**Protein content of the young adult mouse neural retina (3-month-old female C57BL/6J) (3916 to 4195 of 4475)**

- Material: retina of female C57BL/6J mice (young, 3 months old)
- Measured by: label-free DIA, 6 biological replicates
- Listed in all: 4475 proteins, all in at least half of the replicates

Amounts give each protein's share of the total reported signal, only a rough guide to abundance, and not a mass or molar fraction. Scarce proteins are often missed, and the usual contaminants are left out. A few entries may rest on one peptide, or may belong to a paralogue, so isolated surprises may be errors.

rank	gene	description	share (ppm)
3916	Fdx2	Ferredoxin-2, mitochondrial	8.7
3917	Poldip2	Polymerase delta-interacting protein 2	8.7
3918	Mrps27	Small ribosomal subunit protein mS27	8.6
3919	Ubap2	Ubiquitin-associated protein 2	8.6
3920	Atp8a1	Phospholipid-transporting ATPase IA	8.6
3921	Rundc3a	RUN domain-containing protein 3A	8.6
3922	Gosr1	Golgi SNAP receptor complex member 1	8.6
3923	Akt3	RAC-gamma serine/threonine-protein kinase	8.6
3924	Vps39	Vam6/Vps39-like protein	8.6
3925	Saal1	Protein SAAL1	8.6
3926	Upf2	Regulator of nonsense transcripts 2	8.6
3927	Slc25a42	Mitochondrial coenzyme A transporter SLC25A42	8.6
3928	Arhgap35	Rho GTPase-activating protein 35	8.6
3929	Igkc	Immunoglobulin kappa constant	8.6
3930	Esrrg	Estrogen-related receptor gamma	8.5
3931	Porcn	Protein-serine O-palmitoleoyltransferase porcupine	8.5
3932	Selenoo	Protein adenylyltransferase SelO, mitochondrial	8.5
3933	Map7d2	MAP7 domain-containing protein 2	8.5
3934	Abcb1a	ATP-dependent translocase ABCB1	8.5
3935	Rdh13	Retinol dehydrogenase 13	8.5
3936	Ubr1	E3 ubiquitin-protein ligase UBR1	8.5
3937	Rbfox3	RNA binding protein fox-1 homolog 3	8.5
3938	Mlycd	Malonyl-CoA decarboxylase, mitochondrial	8.5
3939	Hikeshi	Protein Hikeshi	8.5
3940	Cript	Cysteine-rich PDZ-binding protein	8.5
3941	Ciao2b	Cytosolic iron-sulfur assembly component 2B	8.5
3942	Btaf1	B-TFIID TATA-box binding protein associated factor 1	8.5
3943	Cep170	Centrosomal protein of 170 kDa	8.5
3944	Osbpl6	Oxysterol-binding protein-related protein 6	8.5
3945	Ppef2	Serine/threonine-protein phosphatase with EF-hands 2	8.5
3946	Mrps9	Small ribosomal subunit protein uS9m	8.5
3947	Nfya	Nuclear transcription factor Y subunit alpha	8.4
3948	Lpcat3	Lysophospholipid acyltransferase 5	8.4
3949	Plbd2	Putative phospholipase B-like 2	8.4
3950	Csnk1e	Casein kinase I isoform epsilon	8.4
3951	Mocs3	Adenylyltransferase and sulfurtransferase MOCS3	8.4
3952	Cog1	Conserved oligomeric Golgi complex subunit 1	8.3
3953	Armc6	Armadillo repeat-containing protein 6	8.3
3954	Arsb	Arylsulfatase B	8.3
3955	Oscp1	Protein OSCP1	8.3
3956	Rrp8	Ribosomal RNA-processing protein 8	8.3
3957	Armh3	Armadillo-like helical domain-containing protein 3	8.3
3958	Spats2	Spermatogenesis-associated serine-rich protein 2	8.3
3959	Prkab1	5'-AMP-activated protein kinase subunit beta-1	8.3
3960	Fntb	Protein farnesyltransferase subunit beta	8.3
3961	Atg5	Autophagy protein 5	8.3
3962	Polr2g	DNA-directed RNA polymerase II subunit RPB7	8.3
3963	Pcdhga2	Protocadherin gamma A2	8.3
3964	Mrpl58	Large ribosomal subunit protein mL62	8.3
3965	Efl1	Elongation factor-like GTPase 1	8.3
3966	Aida	Axin interactor, dorsalization-associated protein	8.3
3967	Adi1	Acireductone dioxygenase	8.3
3968	Babam1	BRISC and BRCA1-A complex member 1	8.2
3969	Lbr	Delta(14)-sterol reductase LBR	8.2
3970	Dock9	Dedicator of cytokinesis 9	8.2
3971	Ilk	Scaffold protein ILK	8.2
3972	Ldah	Lipid droplet-associated hydrolase	8.2
3973	Dyrk1a	Dual specificity tyrosine-phosphorylation-regulated kinase 1A	8.2
3974	Prrt1	Proline-rich transmembrane protein 1	8.2
3975	Cacna2d4	Voltage-dependent calcium channel subunit alpha-2/delta-4	8.2
3976	Rac3	Ras-related C3 botulinum toxin substrate 3	8.2
3977	Wdr44	WD repeat-containing protein 44	8.2
3978	Ptk7	Inactive tyrosine-protein kinase 7	8.2
3979	Lcp1	Plastin-2	8.1
3980	Ostf1	Osteoclast-stimulating factor 1	8.1
3981	Mfn1	Mitofusin-1	8.1
3982	Sec63	Translocation protein SEC63 homolog	8.1
3983	Calcoco1	Calcium-binding and coiled-coil domain-containing protein 1	8.1
3984	Cnpy4	Protein canopy homolog 4	8.1
3985	Golt1b	Vesicle transport protein GOT1B	8.1
3986	Tle5	TLE family member 5	8.1
3987	Inpp5k	Inositol polyphosphate 5-phosphatase K	8.1
3988	Bfsp1	Filensin	8.1
3989	Prpf39	Pre-mRNA processing factor 39	8.1
3990	Crb2	Protein crumbs homolog 2	8.1
3991	Ubr3	E3 ubiquitin-protein ligase UBR3	8.1
3992	Anxa11	Annexin A11	8.1
3993	Man2a2	Alpha-mannosidase 2x	8.1
3994	Akap8l	A-kinase anchor protein 8-like	8
3995	Pcbd2	4a-hydroxytetrahydrobiopterin dehydratase	8
3996	Plp2	Proteolipid protein 2	8
3997	Dmap1	DNA methyltransferase 1-associated protein 1	8
3998	Golgb1	Golgin B1	8
3999	Fads2	Acyl-CoA 6-desaturase	8
4000	Lratd2	LRAT domain containing 1	8
4001	Oxsm	3-oxoacyl-[acyl-carrier-protein] synthase, mitochondrial	8
4002	Grk2	Beta-adrenergic receptor kinase 1	8
4003	Ifitm3	Interferon-induced transmembrane protein 3	7.9
4004	Adcy2	Adenylate cyclase type 2	7.9
4005	Upf3b	UPF3 regulator of nonsense transcripts homolog B (yeast)	7.9
4006	Q922M7	Ashwin	7.9
4007	Rock1	Rho-associated protein kinase 1	7.9
4008	Gramd1b	Protein Aster-B	7.9
4009	Pcid2	PCI domain-containing protein 2	7.9
4010	Tdg	G/T mismatch-specific thymine DNA glycosylase	7.9
4011	Mvp	Major vault protein	7.9
4012	Sdhaf1	Succinate dehydrogenase assembly factor 1, mitochondrial	7.9
4013	Fam91a1	Protein FAM91A1	7.9
4014	Pou2f1	POU domain, class 2, transcription factor 1	7.9
4015	Dst	Dystonin	7.9
4016	Tsen34	tRNA-splicing endonuclease subunit Sen34	7.9
4017	Cpq	Carboxypeptidase Q	7.9
4018	Gigyf2	GRB10-interacting GYF protein 2	7.9
4019	Ccdc9	Coiled-coil domain-containing protein 9	7.9
4020	Thap11	THAP domain-containing protein 11	7.9
4021	Arid1b	AT-rich interactive domain-containing protein 1B	7.9
4022	Slc39a10	Zinc transporter ZIP10	7.9
4023	Mfap1a/Mfap1b	Microfibrillar-associated protein 1A	7.9
4024	Dhrs13	Dehydrogenase/reductase SDR family member 13	7.9
4025	Tgm2	Protein-glutamine gamma-glutamyltransferase 2	7.9
4026	Mrpl46	Large ribosomal subunit protein mL46	7.9
4027	Dap3	Small ribosomal subunit protein mS29	7.9
4028	Gja1	Gap junction alpha-1 protein	7.8
4029	Lxn	Latexin	7.8
4030	Nup88	Nuclear pore complex protein Nup88	7.8
4031	Me3	NADP-dependent malic enzyme, mitochondrial	7.8
4032	Ly6h	Lymphocyte antigen 6H	7.8
4033	Fadd	FAS-associated death domain protein	7.8
4034	Pigt	GPI-anchor transamidase component PIGT	7.8
4035	Lyplal1	Lysophospholipase-like protein 1	7.8
4036	Smim36	Small integral membrane protein 36	7.8
4037	Tagln	Transgelin	7.8
4038	Stk35	Serine/threonine-protein kinase 35	7.8
4039	Ints11	Integrator complex subunit 11	7.8
4040	Bckdhb	2-oxoisovalerate dehydrogenase subunit beta, mitochondrial	7.7
4041	Aspscr1	Tether containing UBX domain for GLUT4	7.7
4042	F8a1	40-kDa huntingtin-associated protein	7.7
4043	Chn1	N-chimaerin	7.7
4044	Trrap	Transformation/transcription domain-associated protein	7.7
4045	Rufy1	RUN and FYVE domain-containing protein 1	7.7
4046	Shisa4	Protein shisa-4	7.7
4047	Ufsp2	Ufm1-specific protease 2	7.7
4048	Gc	Vitamin D-binding protein	7.7
4049	Mrpl37	Large ribosomal subunit protein mL37	7.7
4050	Cnot2	CCR4-NOT transcription complex subunit 2	7.7
4051	Crbn	Protein cereblon	7.7
4052	Phf3	PHD finger protein 3	7.6
4053	Mon2	Protein MON2 homolog	7.6
4054	Rsf1	Remodeling and spacing factor 1	7.6
4055	Smpd4	Sphingomyelin phosphodiesterase 4	7.6
4056	Vma12	Vacuolar ATPase assembly protein VMA12	7.5
4057	Nudt16	U8 snoRNA-decapping enzyme	7.5
4058	Cab39l	Calcium-binding protein 39-like	7.5
4059	Pgs1	CDP-diacylglycerol--glycerol-3-phosphate 3-phosphatidyltransferase, mitochondrial	7.5
4060	Tctn3	Tectonic-3	7.5
4061	Nr2c2	Nuclear receptor subfamily 2 group C member 2	7.5
4062	Mrpl21	Large ribosomal subunit protein bL21m	7.5
4063	Trp53i11	Tumor protein p53-inducible protein 11	7.5
4064	Erich5	Glutamate-rich protein 5	7.5
4065	Nudt10/Nudt11	Diphosphoinositol polyphosphate phosphohydrolase 3-alpha	7.5
4066	Ulk3	Serine/threonine-protein kinase ULK3	7.5
4067	Irf2bpl	Probable E3 ubiquitin-protein ligase IRF2BPL	7.5
4068	Metap1	Methionine aminopeptidase 1	7.5
4069	Kif1b	Kinesin-like protein KIF1B	7.5
4070	Chgb	Secretogranin-1	7.5
4071	Gucy1a2	guanylate cyclase	7.4
4072	Igtp	Immunity-related GTPase family M protein 3	7.4
4073	Chdh	Choline dehydrogenase, mitochondrial	7.4
4074	Rgs8	Regulator of G-protein signaling 8	7.4
4075	Gria3	Glutamate receptor 3	7.4
4076	Gpr89	Golgi pH regulator	7.4
4077	Mrps22	Small ribosomal subunit protein mS22	7.4
4078	Mad1l1	Mitotic spindle assembly checkpoint protein MAD1	7.4
4079	Rbm12b1/Rbm12b2	RNA-binding protein 12B-A	7.3
4080	Tdrkh	Tudor and KH domain-containing protein	7.3
4081	Ccdc6	Coiled-coil domain-containing protein 6	7.3
4082	Slc8a2	Sodium/calcium exchanger 2	7.3
4083	Bag3	BAG family molecular chaperone regulator 3	7.3
4084	Bud23	18S rRNA (guanine-N(7))-methyltransferase	7.3
4085	Osbpl11	Oxysterol-binding protein-related protein 11	7.3
4086	Fkbp10	Peptidyl-prolyl cis-trans isomerase FKBP10	7.3
4087	P4ha1	Prolyl 4-hydroxylase subunit alpha-1	7.3
4088	Vamp7	Vesicle-associated membrane protein 7	7.3
4089	Letmd1	LETM1 domain-containing protein 1	7.3
4090	Cfh	Complement factor H	7.3
4091	Naa50	N-alpha-acetyltransferase 50	7.2
4092	Alg11	GDP-Man:Man(3)GlcNAc(2)-PP-Dol alpha-1,2-mannosyltransferase	7.2
4093	Chid1	Chitinase domain-containing protein 1	7.2
4094	Lrrc8a	Volume-regulated anion channel subunit LRRC8A	7.2
4095	Prpf38a	Pre-mRNA-splicing factor 38A	7.2
4096	Scyl1	N-terminal kinase-like protein	7.2
4097	Chl1	Neural cell adhesion molecule L1-like protein	7.2
4098	Npr2	Atrial natriuretic peptide receptor 2	7.2
4099	Kctd15	BTB/POZ domain-containing protein KCTD15	7.1
4100	Ifi35	Interferon-induced 35 kDa protein homolog	7.1
4101	Mrto4	mRNA turnover protein 4 homolog	7.1
4102	Dnmt3a	DNA (cytosine-5)-methyltransferase 3A	7.1
4103	Slc35a4	Solute carrier family 35, member A4	7.1
4104	Glt28d2	N-acetylglucosaminyldiphosphodolichol N-acetylglucosaminyltransferase	7.1
4105	Ctsa	Lysosomal protective protein	7.1
4106	Hexb	Beta-hexosaminidase subunit beta	7.1
4107	Nrl	Neural retina-specific leucine zipper protein	7.1
4108	Rhog	Rho-related GTP-binding protein RhoG	7
4109	Cntn4	Contactin-4	7
4110	Pla2g15	Lysosomal phospholipase A and acyltransferase	7
4111	Akt2	RAC-beta serine/threonine-protein kinase	7
4112	Gmeb1	Glucocorticoid modulatory element-binding protein 1	7
4113	Rab22a	Ras-related protein Rab-22A	7
4114	Arhgap12	Rho GTPase-activating protein 12	7
4115	Dym	Dymeclin	7
4116	Clptm1l	Lipid scramblase CLPTM1L	7
4117	Hexim1	Protein HEXIM1	7
4118	Ctsc	Dipeptidyl peptidase 1	7
4119	Trim67	Tripartite motif-containing protein 67	7
4120	Dtnb	Dystrobrevin beta	6.9
4121	Prmt8	Protein arginine N-methyltransferase 8	6.9
4122	Nipbl	Nipped-B-like protein	6.9
4123	Smpd1	Sphingomyelin phosphodiesterase	6.9
4124	Nmt2	Glycylpeptide N-tetradecanoyltransferase 2	6.9
4125	Slc37a4	Solute carrier family 37 (glucose-6-phosphate transporter), member 4	6.9
4126	Snx15	Sorting nexin-15	6.9
4127	Clvs1	Clavesin-1	6.9
4128	Slc29a1	Equilibrative nucleoside transporter 1	6.9
4129	Magi3	Membrane-associated guanylate kinase, WW and PDZ domain-containing protein 3	6.9
4130	Nol4l	Nucleolar protein 4-like	6.9
4131	Grtp1	Growth hormone-regulated TBC protein 1	6.9
4132	Flii	Protein flightless-1 homolog	6.9
4133	Itga3	Integrin alpha-3	6.9
4134	Cyp27a1	Sterol 26-hydroxylase, mitochondrial	6.9
4135	Hat1	Histone acetyltransferase type B catalytic subunit	6.9
4136	L3hypdh	Trans-L-3-hydroxyproline dehydratase	6.9
4137	Zmym2	Zinc finger MYM-type protein 2	6.8
4138	Hax1	HCLS1-associated protein X-1	6.8
4139	Tmem231	Transmembrane protein 231	6.8
4140	Bsdc1	BSD domain-containing protein 1	6.8
4141	Mrpl9	Large ribosomal subunit protein bL9m	6.8
4142	Ddx18	ATP-dependent RNA helicase DDX18	6.8
4143	Ergic2	Endoplasmic reticulum-Golgi intermediate compartment protein 2	6.8
4144	Arhgef2	Rho guanine nucleotide exchange factor 2	6.8
4145	Plxnb1	Plexin-B1	6.8
4146	Ints9	Integrator complex subunit 9	6.7
4147	Zmiz1	Zinc finger MIZ domain-containing protein 1	6.7
4148	Ddx19a	ATP-dependent RNA helicase DDX19A	6.7
4149	Cacng3	Voltage-dependent calcium channel gamma-3 subunit	6.7
4150	Bcat2	Branched-chain-amino-acid aminotransferase, mitochondrial	6.7
4151	Mrpl19	Large ribosomal subunit protein bL19m	6.7
4152	Arpc1b	Actin-related protein 2/3 complex subunit 1B	6.7
4153	Poc5	Centrosomal protein POC5	6.7
4154	Icam1	Intercellular adhesion molecule 1	6.7
4155	Pigu	GPI-anchor transamidase component PIGU	6.7
4156	Cog6	Conserved oligomeric Golgi complex subunit 6	6.7
4157	Aars2	Alanine--tRNA ligase, mitochondrial	6.7
4158	Erbin	Erbin	6.7
4159	Fbln1	Fibulin-1	6.6
4160	Sparc	SPARC	6.6
4161	Enpp5	Ectonucleotide pyrophosphatase/phosphodiesterase family member 5	6.6
4162	Hdhd5	Haloacid dehalogenase-like hydrolase domain-containing 5	6.6
4163	Arhgdib	Rho GDP-dissociation inhibitor 2	6.6
4164	Cacnb3	Voltage-dependent L-type calcium channel subunit beta-3	6.6
4165	Bcl7c	B-cell CLL/lymphoma 7 protein family member C	6.6
4166	Mrpl10	Large ribosomal subunit protein uL10m	6.6
4167	Fbxl20	F-box/LRR-repeat protein 20	6.5
4168	Spart	Spartin	6.5
4169	Zwint	Outer kinetochore KNL1 complex subunit ZWINT	6.5
4170	Wars2	Tryptophan--tRNA ligase, mitochondrial	6.5
4171	Dcaf1	DDB1- and CUL4-associated factor 1	6.5
4172	Nub1	NEDD8 ultimate buster 1	6.5
4173	Smyd5	Protein-lysine N-trimethyltransferase SMYD5	6.5
4174	Gba1	Lysosomal acid glucosylceramidase	6.5
4175	Scpep1	Retinoid-inducible serine carboxypeptidase	6.4
4176	Dync2li1	Cytoplasmic dynein 2 light intermediate chain 1	6.4
4177	Nvl	Nuclear valosin-containing protein-like	6.4
4178	Mrpl39	Large ribosomal subunit protein mL39	6.4
4179	Pank2	Pantothenate kinase 2, mitochondrial	6.4
4180	Bptf	Bromodomain PHD finger transcription factor	6.4
4181	Mrps31	Small ribosomal subunit protein mS31	6.4
4182	Stxbp2	Syntaxin-binding protein 2	6.4
4183	Trio	Triple functional domain protein	6.4
4184	Bod1	Biorientation of chromosomes in cell division protein 1	6.4
4185	D3Ertd751e	UPF0462 protein C4orf33 homolog	6.4
4186	Slc25a44	Solute carrier family 25 member 44	6.3
4187	Commd7	COMM domain-containing protein 7	6.3
4188	Snx9	Sorting nexin-9	6.3
4189	Tmem260	Protein O-mannosyl-transferase TMEM260	6.3
4190	Nrbp2	Nuclear receptor-binding protein 2	6.3
4191	Desi1	Desumoylating isopeptidase 1	6.3
4192	Ociad2	OCIA domain-containing protein 2	6.3
4193	Pik3r1	Phosphatidylinositol 3-kinase regulatory subunit alpha	6.3
4194	Mrpl22	Large ribosomal subunit protein uL22m	6.3
4195	Uhrf2	E3 ubiquitin-protein ligase UHRF2	6.3